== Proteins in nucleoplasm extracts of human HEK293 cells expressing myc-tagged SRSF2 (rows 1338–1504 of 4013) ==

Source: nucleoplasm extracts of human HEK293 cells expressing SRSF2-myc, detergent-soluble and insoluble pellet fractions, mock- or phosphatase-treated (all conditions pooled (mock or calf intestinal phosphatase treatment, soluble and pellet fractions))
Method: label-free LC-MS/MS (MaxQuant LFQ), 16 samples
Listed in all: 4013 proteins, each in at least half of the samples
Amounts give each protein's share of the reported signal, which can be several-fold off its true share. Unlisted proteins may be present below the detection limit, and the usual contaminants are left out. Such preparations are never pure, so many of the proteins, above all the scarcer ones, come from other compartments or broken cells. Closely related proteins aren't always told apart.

gene	accession	protein	share (%)	seen_in	usual_location
CTSB	P07858	Cathepsin B	0.012	15/16	lysosome and melanosome
YARS2	Q9Y2Z4	Tyrosine--tRNA ligase, mitochondrial	0.012	16/16	mitochondrion
NTHL1	P78549	Endonuclease III-like protein 1	0.012	16/16	nucleus and mitochondrion
SON	P18583	Protein SON	0.012	13/16	nucleus
DNAJC9	Q8WXX5	DnaJ homolog subfamily C member 9	0.012	16/16	nucleus and cytoplasm
ARF6	P62330	ADP-ribosylation factor 6	0.012	15/16	cytoplasm and cytosol
PKN2	Q16513	Serine/threonine-protein kinase N2	0.012	16/16	cytoplasm and nucleus
SPRYD4	Q8WW59	SPRY domain-containing protein 4	0.012	16/16	
ACOT1/ACOT2	Q86TX2	Acyl-coenzyme A thioesterase 1	0.012	16/16	cytoplasm and cytosol
NAA15	Q9BXJ9	N-alpha-acetyltransferase 15, NatA auxiliary subunit	0.012	16/16	cytoplasm and nucleus
DNAJC3	Q13217	DnaJ homolog subfamily C member 3	0.012	16/16	endoplasmic reticulum
STUB1	Q9UNE7	E3 ubiquitin-protein ligase CHIP	0.012	16/16	cytoplasm and nucleus
NDUFAF2	Q8N183	NADH dehydrogenase [ubiquinone] 1 alpha subcomplex assembly factor 2	0.012	16/16	mitochondrion
COLGALT1	Q8NBJ5	Procollagen galactosyltransferase 1	0.012	13/16	endoplasmic reticulum
COPS2	P61201	COP9 signalosome complex subunit 2	0.012	16/16	cytoplasm and nucleus
PDE12	Q6L8Q7	2',5'-phosphodiesterase 12	0.012	16/16	mitochondrion
VBP1	P61758	Prefoldin subunit 3	0.012	16/16	cytoplasm and nucleus
NDUFA4	O00483	Cytochrome c oxidase subunit NDUFA4	0.012	12/16	mitochondrion
SNX27	Q96L92	Sorting nexin-27	0.012	16/16	early endosome membrane and cytoplasm
WDR33	Q9C0J8	pre-mRNA 3' end processing protein WDR33	0.012	16/16	nucleus
ZC3H18	Q86VM9	Zinc finger CCCH domain-containing protein 18	0.012	14/16	nucleus
GGH	Q92820	Gamma-glutamyl hydrolase	0.012	16/16	secreted and extracellular space
AK4	P27144	Adenylate kinase 4, mitochondrial	0.012	16/16	mitochondrion
SAP30BP	Q9UHR5	SAP30-binding protein	0.012	16/16	nucleus
HACD2	Q6Y1H2	Very-long-chain (3R)-3-hydroxyacyl-CoA dehydratase 2	0.012	11/16	endoplasmic reticulum
GCDH	Q92947	Glutaryl-CoA dehydrogenase, mitochondrial	0.012	14/16	mitochondrion
COPS4	Q9BT78	COP9 signalosome complex subunit 4	0.012	16/16	cytoplasm and nucleus
DDX47	Q9H0S4	Probable ATP-dependent RNA helicase DDX47	0.012	16/16	nucleus and nucleolus
ARPC5	O15511	Actin-related protein 2/3 complex subunit 5	0.012	16/16	cytoplasm and cytoskeleton
FDPS	P14324	Farnesyl pyrophosphate synthase	0.012	15/16	cytoplasm
FAM120B	Q96EK7	Constitutive coactivator of peroxisome proliferator-activated receptor gamma	0.012	16/16	nucleus
ASPH	Q12797	Aspartyl/asparaginyl beta-hydroxylase	0.012	16/16	endoplasmic reticulum and sarcoplasmic reticulum membrane
BPTF	Q12830	Nucleosome-remodeling factor subunit BPTF	0.012	16/16	cytoplasm and nucleus
ESYT1	Q9BSJ8	Extended synaptotagmin-1	0.012	16/16	endoplasmic reticulum and cell membrane
ANKRD17	O75179	Ankyrin repeat domain-containing protein 17	0.012	16/16	cytoplasm and nucleus
COX7A2	P14406	Cytochrome c oxidase subunit 7A2, mitochondrial	0.012	8/16	mitochondrion
PRP4K	Q13523	Serine/threonine-protein kinase PRP4 homolog	0.012	16/16	nucleus and chromosome
LYPLA1	O75608	Acyl-protein thioesterase 1	0.012	16/16	cytoplasm and cell membrane
CSTF2T	Q9H0L4	Cleavage stimulation factor subunit 2 tau variant	0.012	16/16	nucleus
RAB1A	P62820	Ras-related protein Rab-1A	0.012	16/16	Golgi and endoplasmic reticulum
PSMD11	O00231	26S proteasome non-ATPase regulatory subunit 11	0.012	16/16	nucleus and cytoplasm
MED9	Q9NWA0	Mediator of RNA polymerase II transcription subunit 9	0.011	16/16	nucleus
POLRMT	O00411	DNA-directed RNA polymerase, mitochondrial	0.011	16/16	mitochondrion
ANAPC5	Q9UJX4	Anaphase-promoting complex subunit 5	0.011	15/16	nucleus and cytoplasm
USO1	O60763	General vesicular transport factor p115	0.011	16/16	cytoplasm and cytosol
SURF4	O15260	Surfeit locus protein 4	0.011	10/16	endoplasmic reticulum and Golgi
PYGL	P06737	Glycogen phosphorylase, liver form	0.011	16/16	cytoplasm and cytosol
SPTBN2	O15020	Spectrin beta chain, non-erythrocytic 2	0.011	16/16	cytoplasm and cytoskeleton
EXOSC1	Q9Y3B2	Exosome complex component CSL4	0.011	16/16	nucleus and nucleolus
HOXA9	P31269	Homeobox protein Hox-A9	0.011	16/16	nucleus and cytoplasm
RAD18	Q9NS91	E3 ubiquitin-protein ligase RAD18	0.011	16/16	nucleus and cytoplasm
ERO1A	Q96HE7	ERO1-like protein alpha	0.011	14/16	endoplasmic reticulum and Golgi
CCDC12	Q8WUD4	Coiled-coil domain-containing protein 12	0.011	15/16	
TAF6	P49848	Transcription initiation factor TFIID subunit 6	0.011	16/16	nucleus
UFM1	P61960	Ubiquitin-fold modifier 1	0.011	16/16	nucleus and cytoplasm
PTRH2	Q9Y3E5	Peptidyl-tRNA hydrolase 2, mitochondrial	0.011	14/16	mitochondrion
GLB1	P16278	Beta-galactosidase	0.011	16/16	lysosome and cytoplasm
ARRB2	P32121	Beta-arrestin-2	0.011	15/16	cytoplasm and nucleus
ACOX1	Q15067	Peroxisomal acyl-coenzyme A oxidase 1	0.011	16/16	peroxisome
XPNPEP3	Q9NQH7	Xaa-Pro aminopeptidase 3	0.011	16/16	mitochondrion and cytoplasm
SUPT6H	Q7KZ85	Transcription elongation factor SPT6	0.011	16/16	nucleus
PACSIN2	Q9UNF0	Protein kinase C and casein kinase substrate in neurons protein 2	0.011	16/16	cytoplasm and cytoskeleton
ATP6V0D1	P61421	V-type proton ATPase subunit d 1	0.011	16/16	membrane and lysosome
RPRD1B	Q9NQG5	Regulation of nuclear pre-mRNA domain-containing protein 1B	0.011	16/16	nucleus
DPM1	O60762	Dolichol-phosphate mannosyltransferase subunit 1	0.011	14/16	endoplasmic reticulum
DDRGK1	Q96HY6	DDRGK domain-containing protein 1	0.011	16/16	endoplasmic reticulum
MRPL2	Q5T653	Large ribosomal subunit protein uL2m	0.011	11/16	mitochondrion
SRBD1	Q8N5C6	S1 RNA-binding domain-containing protein 1	0.011	16/16	
P3H1	Q32P28	Prolyl 3-hydroxylase 1	0.011	16/16	endoplasmic reticulum and secreted
PDS5A	Q29RF7	Sister chromatid cohesion protein PDS5 homolog A	0.011	16/16	nucleus
ATP6V1G1	O75348	V-type proton ATPase subunit G 1	0.011	16/16	apical cell membrane
OGA	O60502	Protein O-GlcNAcase	0.011	9/16	nucleus and cytoplasm
SCAMP2	O15127	Secretory carrier-associated membrane protein 2	0.011	15/16	Golgi and recycling endosome membrane
PSMC2	P35998	26S proteasome regulatory subunit 7	0.011	16/16	cytoplasm
CDC16	Q13042	Cell division cycle protein 16 homolog	0.011	14/16	cytoplasm and cytoskeleton
RFC2	P35250	Replication factor C subunit 2	0.011	16/16	nucleus
GSK3B	P49841	Glycogen synthase kinase-3 beta	0.011	16/16	cytoplasm and nucleus
ARID2	Q68CP9	AT-rich interactive domain-containing protein 2	0.011	14/16	nucleus
CDK9	P50750	Cyclin-dependent kinase 9	0.011	15/16	nucleus and cytoplasm
KPNA4	O00629	Importin subunit alpha-3	0.011	16/16	cytoplasm and nucleus
IGF2BP3	O00425	Insulin-like growth factor 2 mRNA-binding protein 3	0.011	15/16	nucleus and cytoplasm
WDR77	Q9BQA1	Methylosome protein WDR77	0.011	16/16	nucleus and cytoplasm
CTNNA1	P35221	Catenin alpha-1	0.011	16/16	cytoplasm and cytoskeleton
EPPK1	P58107	Epiplakin	0.011	16/16	cytoplasm and cytoskeleton
C2orf49	Q9BVC5	Ashwin	0.011	16/16	nucleus
DHX36	Q9H2U1	ATP-dependent DNA/RNA helicase DHX36	0.011	16/16	nucleus and cytoplasm
SATB2	Q9UPW6	DNA-binding protein SATB2	0.011	16/16	nucleus
BACC1	Q8IXM2	BPTF-associated chromatin complex component 1	0.011	15/16	nucleus
TMEM115	Q12893	Transmembrane protein 115	0.011	8/16	Golgi
XPC	Q01831	DNA repair protein complementing XP-C cells	0.011	16/16	nucleus and chromosome
MCAT	Q8IVS2	Malonyl-CoA-acyl carrier protein transacylase, mitochondrial	0.011	16/16	mitochondrion
PAFAH1B2	P68402	Platelet-activating factor acetylhydrolase IB subunit alpha2	0.011	14/16	cytoplasm
PPP1R12A	O14974	Protein phosphatase 1 regulatory subunit 12A	0.011	16/16	cytoplasm and cytoskeleton
SRI	P30626	Sorcin	0.011	11/16	cytoplasm and sarcoplasmic reticulum membrane
PSMC5	P62195	26S proteasome regulatory subunit 8	0.011	14/16	cytoplasm and nucleus
WDR48	Q8TAF3	WD repeat-containing protein 48	0.011	16/16	nucleus and cytoplasm
COPS5	Q92905	COP9 signalosome complex subunit 5	0.011	16/16	cytoplasm and cytosol
SEC23A	Q15436	Protein transport protein Sec23A	0.011	16/16	cytoplasmic vesicle and copii-coated vesicle membrane
GAA	P10253	Lysosomal alpha-glucosidase	0.011	14/16	lysosome
NAA50	Q9GZZ1	N-alpha-acetyltransferase 50	0.011	14/16	cytoplasm and nucleus
CBR3	O75828	Carbonyl reductase [NADPH] 3	0.011	12/16	cytoplasm
DCXR	Q7Z4W1	L-xylulose reductase	0.011	15/16	membrane
SKIC8	Q9GZS3	Superkiller complex protein 8	0.011	16/16	nucleus and cytoplasm
NUMB	P49757	Protein numb homolog	0.011	16/16	cell membrane and endosome membrane
PSMB4	P28070	Proteasome subunit beta type-4	0.011	14/16	cytoplasm and nucleus
GLOD4	Q9HC38	Glyoxalase domain-containing protein 4	0.011	16/16	mitochondrion
FARSA	Q9Y285	Phenylalanine--tRNA ligase alpha subunit	0.011	15/16	cytoplasm
RFC5	P40937	Replication factor C subunit 5	0.011	13/16	nucleus
DHX16	O60231	Pre-mRNA-splicing factor ATP-dependent RNA helicase DHX16	0.011	16/16	nucleus and nucleoplasm
SEH1L	Q96EE3	Nucleoporin SEH1	0.011	16/16	chromosome and centromere
TBCB	Q99426	Tubulin-folding cofactor B	0.011	10/16	cytoplasm and cytoskeleton
SLC7A1	P30825	High affinity cationic amino acid transporter 1	0.011	13/16	cell membrane
SCAMP1	O15126	Secretory carrier-associated membrane protein 1	0.011	12/16	Golgi and recycling endosome membrane
EEF1E1	O43324	Eukaryotic translation elongation factor 1 epsilon-1	0.011	16/16	cytoplasm and cytosol
GEMIN5	Q8TEQ6	Gem-associated protein 5	0.011	16/16	nucleus and nucleoplasm
SUGT1	Q9Y2Z0	Protein SGT1 homolog	0.011	11/16	cytoplasm and nucleus
VARS1	P26640	Valine--tRNA ligase	0.011	16/16	
RPS23	P62266	Small ribosomal subunit protein uS12	0.011	12/16	cytoplasm and cytosol
FOXC1	Q12948	Forkhead box protein C1	0.011	16/16	nucleus
WDR12	Q9GZL7	Ribosome biogenesis protein WDR12	0.011	16/16	nucleus and nucleolus
MRPL37	Q9BZE1	Large ribosomal subunit protein mL37	0.011	14/16	mitochondrion
CUL1	Q13616	Cullin-1	0.011	16/16	
HMGXB4	Q9UGU5	HMG domain-containing protein 4	0.011	13/16	nucleus
HIP1	O00291	Huntingtin-interacting protein 1	0.011	16/16	cytoplasm and nucleus
DPYSL5	Q9BPU6	Dihydropyrimidinase-related protein 5	0.011	16/16	cytoplasm
CNOT1	A5YKK6	CCR4-NOT transcription complex subunit 1	0.011	16/16	cytoplasm and p-body
NUP93	Q8N1F7	Nuclear pore complex protein Nup93	0.011	16/16	nucleus and nuclear pore complex
HNRNPLL	Q8WVV9	Heterogeneous nuclear ribonucleoprotein L-like	0.011	16/16	
PSMC3	P17980	26S proteasome regulatory subunit 6A	0.011	16/16	cytoplasm and nucleus
NUP153	P49790	Nuclear pore complex protein Nup153	0.011	15/16	nucleus and nuclear pore complex
VTA1	Q9NP79	Vacuolar protein sorting-associated protein VTA1 homolog	0.011	16/16	cytoplasm and endosome membrane
PPIL1	Q9Y3C6	Peptidyl-prolyl cis-trans isomerase-like 1	0.011	14/16	nucleus
CYB5A	P00167	Cytochrome b5	0.011	16/16	endoplasmic reticulum and microsome membrane
SMARCA1	P28370	SWI/SNF-related matrix-associated actin-dependent regulator of chromatin subfamily A member 1	0.011	15/16	nucleus and chromosome
EXOSC3	Q9NQT5	Exosome complex component RRP40	0.011	16/16	cytoplasm and nucleus
AIDA	Q96BJ3	Axin interactor, dorsalization-associated protein	0.011	16/16	
B4GAT1	O43505	Beta-1,4-glucuronyltransferase 1	0.011	16/16	Golgi
TOMM70	O94826	Mitochondrial import receptor subunit TOM70	0.011	16/16	mitochondrion
ANAPC4	Q9UJX5	Anaphase-promoting complex subunit 4	0.011	16/16	nucleus
PCM1	Q15154	Pericentriolar material 1 protein	0.011	12/16	cytoplasm and cytoskeleton
DHRS4	Q9BTZ2	Dehydrogenase/reductase SDR family member 4	0.011	15/16	peroxisome and nucleus
SCAF8	Q9UPN6	SR-related and CTD-associated factor 8	0.011	16/16	nucleus
NUP98	P52948	Nuclear pore complex protein Nup98-Nup96	0.011	16/16	nucleus and nuclear pore complex
NUP50	Q9UKX7	Nuclear pore complex protein Nup50	0.011	16/16	nucleus and nuclear pore complex
CHRAC1	Q9NRG0	Chromatin accessibility complex protein 1	0.011	16/16	nucleus
NUP58	Q9BVL2	Nucleoporin p58/p45	0.01	16/16	nucleus and nuclear pore complex
BZW2	Q9Y6E2	eIF5-mimic protein 1	0.01	16/16	cytoplasm
CKS2	P33552	Cyclin-dependent kinases regulatory subunit 2	0.01	16/16	
MAX	P61244	Protein max	0.01	16/16	nucleus and cell projection
LAMTOR2	Q9Y2Q5	Ragulator complex protein LAMTOR2	0.01	16/16	late endosome membrane and lysosome
NUP214	P35658	Nuclear pore complex protein Nup214	0.01	16/16	nucleus and nuclear pore complex
YTHDF2	Q9Y5A9	YTH domain-containing family protein 2	0.01	16/16	cytoplasm and cytosol
EXOSC7	Q15024	Exosome complex component RRP42	0.01	16/16	nucleus and nucleolus
RO60	P10155	RNA-binding protein RO60	0.01	16/16	cytoplasm
BRD8	Q9H0E9	Bromodomain-containing protein 8	0.01	16/16	nucleus
IWS1	Q96ST2	Protein IWS1 homolog	0.01	16/16	nucleus
WARS2	Q9UGM6	Tryptophan--tRNA ligase, mitochondrial	0.01	16/16	mitochondrion
BAIAP2L1	Q9UHR4	BAR/IMD domain-containing adapter protein 2-like 1	0.01	16/16	cytoplasm and cytoskeleton
GET3	O43681	ATPase GET3	0.01	16/16	cytoplasm and endoplasmic reticulum
SLC25A3	Q00325	Solute carrier family 25 member 3	0.01	12/16	mitochondrion
HELLS	Q9NRZ9	Lymphoid-specific helicase	0.01	16/16	nucleus
CDKN2A	P42771	Cyclin-dependent kinase inhibitor 2A	0.01	16/16	cytoplasm and nucleus
RDH11	Q8TC12	Retinol dehydrogenase 11	0.01	16/16	endoplasmic reticulum
ZMAT2	Q96NC0	Zinc finger matrin-type protein 2	0.01	16/16	nucleus
ANAPC16	Q96DE5	Anaphase-promoting complex subunit 16	0.01	16/16	cytoplasm and nucleus
C6orf120	Q7Z4R8	UPF0669 protein C6orf120	0.01	14/16	secreted
SRPRA	P08240	Signal recognition particle receptor subunit alpha	0.01	16/16	endoplasmic reticulum